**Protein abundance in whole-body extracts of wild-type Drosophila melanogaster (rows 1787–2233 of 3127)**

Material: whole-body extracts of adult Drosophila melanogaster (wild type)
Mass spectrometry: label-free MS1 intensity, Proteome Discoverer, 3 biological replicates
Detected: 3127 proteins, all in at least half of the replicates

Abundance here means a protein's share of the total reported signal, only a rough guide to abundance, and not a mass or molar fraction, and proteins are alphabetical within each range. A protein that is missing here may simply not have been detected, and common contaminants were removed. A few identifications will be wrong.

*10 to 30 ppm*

| Gene name | Protein |
| --- | --- |
| abba |  |
| Acox57D-d |  |
| Acox57D-p |  |
| Adgf-A |  |
| AGO2 | Protein argonaute-2 |
| AhcyL1 | Adenosylhomocysteinase-like 1 |
| alien | COP9 signalosome complex subunit 2 |
| alpha-Cat | Catenin alpha |
| alpha-Est5 |  |
| AP-50 |  |
| Apf |  |
| Aps |  |
| Arc-p20 |  |
| Arl1 | ADP-ribosylation factor-like protein 1 |
| Arl8 | ADP-ribosylation factor-like protein 8 |
| Arpc1 |  |
| Art3 |  |
| asrij |  |
| Atg7 |  |
| aub | Protein aubergine |
| bcn92 | LYR motif-containing protein 4 homolog |
| Bet3 |  |
| beta-Spec | Spectrin beta chain |
| betaTry | Trypsin beta |
| Bub3 |  |
| CanA-14F | Serine/threonine-protein phosphatase 2B catalytic subunit 3 |
| casp |  |
| CBP |  |
| Ccp84Ae |  |
| Ccp84Ag |  |
| ced-6 |  |
| CG10103 |  |
| CG10254 |  |
| CG10399 |  |
| CG10407 |  |
| CG10616 |  |
| CG10732 |  |
| CG10877 |  |
| CG11134 | Probable methylthioribulose-1-phosphate dehydratase |
| CG1115 |  |
| CG11200 |  |
| CG11242 |  |
| CG11309 |  |
| CG11378 |  |
| CG11395 |  |
| CG11474 |  |
| CG11790 |  |
| CG11811 |  |
| CG11857 |  |
| CG11892 |  |
| CG11961 |  |
| CG11999 |  |
| CG12170 |  |
| CG12338 |  |
| CG12428 |  |
| CG12576 |  |
| CG12746 |  |
| CG13185 |  |
| CG13962 |  |
| CG14103 |  |
| CG14275 |  |
| CG14292 |  |
| CG14526 |  |
| CG14762 |  |
| CG14894 |  |
| CG15019 |  |
| CG15347 |  |
| CG1550 |  |
| CG15533 |  |
| CG15617 |  |
| CG15653 |  |
| CG1578 |  |
| CG15881 |  |
| CG1635 |  |
| CG1637 |  |
| CG16713 |  |
| CG16941 |  |
| CG16986 |  |
| CG17065 |  |
| CG17121 |  |
| CG17292 |  |
| CG17544 |  |
| CG17633 | Zinc carboxypeptidase A 1 |
| CG17691 |  |
| CG18003 |  |
| CG18031 |  |
| CG18067 |  |
| CG18136 |  |
| CG18190 |  |
| CG1824 |  |
| CG18304 |  |
| CG18473 | Phosphotriesterase-related protein |
| CG18528 |  |
| CG18858 |  |
| CG2010 |  |
| CG2051 |  |
| CG2082 |  |
| CG2091 |  |
| CG2765 |  |
| CG30197 |  |
| CG3036 |  |
| CG30499 |  |
| CG31098 |  |
| CG31126 |  |
| CG31694 |  |
| CG3209 |  |
| CG32195 |  |
| CG32267 |  |
| CG32407 |  |
| CG32479 |  |
| CG32521 |  |
| CG32649 |  |
| CG3301 |  |
| CG33099 |  |
| CG33205 |  |
| CG33521 |  |
| CG33672 |  |
| CG33970 |  |
| CG3420 |  |
| CG34325 |  |
| CG34424 |  |
| CG3529 |  |
| CG3597 |  |
| CG3605 |  |
| CG3777 |  |
| CG3939 |  |
| CG3987 |  |
| CG40002 |  |
| CG4119 |  |
| CG42258 |  |
| CG42319 |  |
| CG42323 |  |
| CG42354 |  |
| CG42376 |  |
| CG42708 |  |
| CG4302 |  |
| CG43074 |  |
| CG43093 |  |
| CG43346 |  |
| CG4363 |  |
| CG4447 |  |
| CG45078 | Uncharacterized protein CG45078 |
| CG4619 |  |
| CG4646 | UPF0587 protein CG4646 |
| CG4764 |  |
| CG5033 | Ribosome biogenesis protein BOP1 homolog |
| CG5068 |  |
| CG5114 |  |
| CG5168 |  |
| CG5290 |  |
| CG5377 |  |
| CG5399 |  |
| CG5597 |  |
| CG5676 |  |
| CG5787 |  |
| CG5886 |  |
| CG5991 |  |
| CG6073 | Protein HGH1 homolog |
| CG6126 |  |
| CG6225 |  |
| CG6299 |  |
| CG6385 |  |
| CG6426 |  |
| CG6638 |  |
| CG6733 |  |
| CG6750 |  |
| CG6830 |  |
| CG6983 |  |
| CG6984 |  |
| CG7484 |  |
| CG7611 | WD repeat-containing protein 26 homolog |
| CG7639 | SAM50-like protein CG7639 |
| CG7759 |  |
| CG7777 |  |
| CG7781 |  |
| CG7830 |  |
| CG7857 |  |
| CG7888 |  |
| CG7946 |  |
| CG7995 |  |
| CG8004 |  |
| CG8043 |  |
| CG8132 |  |
| CG8149 |  |
| CG8184 |  |
| CG8399 |  |
| CG8475 |  |
| CG8503 |  |
| CG8525 |  |
| CG8545 |  |
| CG8665 |  |
| CG8939 |  |
| CG9150 |  |
| CG9248 |  |
| CG9259 |  |
| CG9302 |  |
| CG9360 |  |
| CG9588 | 26S proteasome non-ATPase regulatory subunit 9 |
| CG9673 |  |
| CG9684 |  |
| CG9784 |  |
| Clbn | Ribosome quality control complex subunit NEMF homolog |
| cN-IIIB | 7-methylguanosine phosphate-specific 5'-nucleotidase |
| Coprox | Oxygen-dependent coproporphyrinogen-III oxidase |
| Coq6 | Ubiquinone biosynthesis monooxygenase COQ6, mitochondrial |
| Cortactin |  |
| Cpr49Ag |  |
| Cpr57A |  |
| Cpsf6 | Cleavage and polyadenylation specificity factor subunit 6 |
| CSN1b | COP9 signalosome complex subunit 1b |
| CSN6 | COP9 signalosome complex subunit 6 |
| Csp |  |
| CstF-64 |  |
| Ctps | CTP synthase |
| Cyp12a5 | Probable cytochrome P450 12a5, mitochondrial |
| Cyp4e2 | Cytochrome P450 4e2 |
| Cyp6g1 | Cytochrome P450 6g1 |
| D1 | Chromosomal protein D1 |
| Dcp1 |  |
| Dg |  |
| Dic1 |  |
| Dip-C |  |
| Dis3 |  |
| dl | Embryonic polarity protein dorsal |
| dmGlut |  |
| Dph5 |  |
| Dsp1 |  |
| eas | Ethanolamine kinase |
| ECSIT | Evolutionarily conserved signaling intermediate in Toll pathway, mitochondrial |
| Ect3 |  |
| eIF2B-beta |  |
| elm |  |
| Elp6 | Elongator complex protein 6 |
| Enoph | Enolase-phosphatase E1 |
| Faa |  |
| Femcoat |  |
| Fis1 | Mitochondrial fission 1 protein |
| flw |  |
| for | cGMP-dependent protein kinase, isozyme 2 forms cD4/T1/T3A/T3B |
| Galphas | G protein alpha s subunit |
| Gap69C |  |
| Ggt-1 |  |
| Gmap |  |
| GstE7 |  |
| HDAC1 | Histone deacetylase HDAC1 |
| hfp | Poly(U)-binding-splicing factor hfp |
| Hml |  |
| Hmt-1 |  |
| hook | Protein hook |
| Hrs | Hepatocyte growth factor-regulated tyrosine kinase substrate |
| hzg | Phosphatase Herzog |
| ImpL2 | Neural/ectodermal development factor IMP-L2 |
| inaC | Protein kinase C, eye isozyme |
| inaD | Inactivation-no-after-potential D protein |
| Indy | Protein I'm not dead yet |
| IscU | Iron-sulfur cluster assembly enzyme IscU |
| Jheh1 |  |
| JhI-26 |  |
| Jon25Bi |  |
| Jon65Aiii |  |
| Jon65Aiv |  |
| jp |  |
| l(2)06496 |  |
| l(2)gl | Lethal(2) giant larvae protein |
| Lap1 | Protein lap1 |
| Larp4B | La-related protein Larp4B |
| lectin-28C |  |
| lic |  |
| Lpin |  |
| Lsm12a | LSM12 homolog A |
| LSm3 |  |
| LSm7 |  |
| MagR | Iron-sulfur cluster assembly 1 homolog, mitochondrial |
| Mal-A2 | Maltase A2 |
| Mal-A4 |  |
| Mal-A7 |  |
| Marf | Transmembrane GTPase Marf |
| mask |  |
| Mcm5 | DNA replication licensing factor Mcm5 |
| Mcm6 | DNA replication licensing factor Mcm6 |
| Mcr |  |
| metro |  |
| Mi-2 |  |
| Mkk4 |  |
| mmy |  |
| mora | Cysteine and histidine-rich domain-containing protein morgana |
| Mpc1 | Mitochondrial pyruvate carrier 1 |
| mRpL1 |  |
| mRpL11 | Large ribosomal subunit protein uL11m |
| mRpL17 |  |
| mRpL20 |  |
| mRpL30 |  |
| mRpL42 |  |
| mRpL45 | Large ribosomal subunit protein mL45 |
| mRpL53 |  |
| mRpL55 | Large ribosomal subunit protein mL55 |
| mRpS18B |  |
| mRpS18C |  |
| mRpS2 |  |
| mRpS35 |  |
| mxt | Eukaryotic translation initiation factor 4E-binding protein Mextli |
| nahoda |  |
| Naprt | Nicotinate phosphoribosyltransferase |
| Naxe | NAD(P)H-hydrate epimerase |
| Nca | Neurocalcin homolog |
| Ncc69 |  |
| Nep2 | Neprilysin-2 |
| nito | RNA-binding protein spenito |
| nmd |  |
| Nnp-1 | Ribosomal RNA processing protein 1 homolog |
| noi | Splicing factor 3A subunit 3 |
| Nop10 | H/ACA ribonucleoprotein complex subunit 3 |
| Npc2h |  |
| ns2 |  |
| Nup107 | Nuclear pore complex protein Nup107 |
| Nup160 | Nuclear pore complex protein Nup160 homolog |
| Nup98-96 | Nuclear pore complex protein Nup98-Nup96 |
| Obp57a | General odorant-binding protein 57a |
| obst-B |  |
| ogre | Innexin inx1 |
| path | Proton-coupled amino acid transporter-like protein pathetic |
| pch2 |  |
| Pdk |  |
| Pgant5 | Polypeptide N-acetylgalactosaminyltransferase 5 |
| PheRS-m | Probable phenylalanine--tRNA ligase, mitochondrial |
| piwi | Protein piwi |
| Plod | Procollagen-lysine,2-oxoglutarate 5-dioxygenase |
| Pmi | Transmembrane protein 11 homolog, mitochondrial |
| PolA1 | DNA polymerase alpha catalytic subunit |
| Polr2B | DNA-directed RNA polymerase II subunit RPB2 |
| Ppat-Dpck |  |
| PPP4R2r | Serine/threonine-protein phosphatase 4 regulatory subunit 2 |
| Prat | Amidophosphoribosyltransferase |
| Prm |  |
| Ptpa | Serine/threonine-protein phosphatase 2A activator |
| Pym | Partner of Y14 and mago |
| Rab10 |  |
| Rab4 |  |
| Rab8 |  |
| Rala | Ras-related protein Ral-a |
| ref(2)P | Protein ref(2)P |
| Rfk | Putative riboflavin kinase |
| rgn |  |
| Rh50 |  |
| Rheb | GTP-binding protein Rheb homolog |
| RNaseX25 |  |
| Rnp4F | RNA-binding protein 4F |
| RnpS1 |  |
| robl |  |
| Rox8 |  |
| Rpb5 |  |
| RpL37A | Large ribosomal subunit protein eL43 |
| RpL7-like |  |
| RtcB | RNA-splicing ligase RtcB homolog |
| rush | Pleckstrin homology domain-containing family F member 1 homolog |
| sau | Golgi phosphoprotein 3 homolog sauron |
| scrib |  |
| Sdc |  |
| SdhC |  |
| sds22 |  |
| Sec16 |  |
| Sem1 | Probable 26S proteasome complex subunit sem1 |
| Septin1 | Septin-1 |
| Sfxn1-3 | Sideroflexin-1-3 |
| Sgs5 | Salivary glue protein Sgs-5 |
| shop | Sulfite oxidase, mitochondrial |
| Skel | Protein Skeletor, isoforms D/E |
| SmD3 | Small nuclear ribonucleoprotein Sm D3 |
| sn | Protein singed |
| Snap24 |  |
| sni |  |
| SP1029 |  |
| spag |  |
| speck | Arylalkylamine N-acetyltransferase 1 |
| Spn55B |  |
| spoon |  |
| Ssrp | FACT complex subunit Ssrp1 |
| Stat92E |  |
| stnB | Protein stoned-B |
| Su(P) |  |
| Syn |  |
| Tango5 |  |
| Tcs3 | Probable tRNA N6-adenosine threonylcarbamoyltransferase |
| TfIIS | Transcription elongation factor S-II |
| Tmem126 | Transmembrane protein 126 |
| Torsin | Torsin-like protein |
| Tpr2 |  |
| trc | Serine/threonine-protein kinase tricornered |
| Tsp42Ee |  |
| Ttc19 | Tetratricopeptide repeat protein 19 homolog, mitochondrial |
| TwdlT |  |
| twr |  |
| Ubc-E2H |  |
| ubl | Ubiquitin-like protein 5 |
| Ugt86Da |  |
| uif |  |
| Uqcc1 | Ubiquinol-cytochrome c reductase complex assembly factor 1 |
| uzip | Protein unzipped |
| vari |  |
| Vps26 | Vacuolar protein sorting-associated protein 26 |
| wmd |  |
| wuho | tRNA (guanine-N(7)-)-methyltransferase non-catalytic subunit wuho |
| Zpr1 | Zinc finger protein ZPR1 |
| Zw10 | Centromere/kinetochore protein zw10 |

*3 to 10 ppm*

| Gene name | Description |
| --- | --- |
| Arpc3A |  |
| bol |  |
| caz | RNA-binding protein cabeza |
| CG10962 |  |
| CG11337 |  |
| CG12374 |  |
| CG14544 |  |
| CG17471 |  |
| CG18135 |  |
| CG2976 |  |
| CG30491 |  |
| CG3909 |  |
| CG4653 |  |
| CG6465 |  |
| CG7272 |  |
| CG9394 |  |
| Cul-3 |  |
| DNaseII |  |
| fand | Pre-mRNA-splicing factor syf1 homolog |
| hts | Protein hu-li tai shao |
| jagn | Protein jagunal |
| Jon74E |  |
| Kcmf1 | E3 ubiquitin-protein ligase Kcmf1 |
| krz |  |
| mRpL23 | Large ribosomal subunit protein uL23m |
| mRpS18A |  |
| msn |  |
| ndl | Serine protease ndl |
| OstStt3 |  |
| oys | Lysophospholipid acyltransferase 6 |
| Peritrophin-A |  |
| Pgant6 | N-acetylgalactosaminyltransferase 6 |
| PI31 | Proteasome inhibitor PI31 subunit |
| RfC3 |  |
| RhoL |  |
| shep | Protein alan shepard |
| sicily | NADH dehydrogenase (ubiquinone) complex I, assembly factor 6 homolog |
| Sodh-2 |  |
| tacc |  |
| TSG101 |  |
| Tsp |  |
| Ubc6 | Ubiquitin-conjugating enzyme E2-17 kDa |
| yellow-b |  |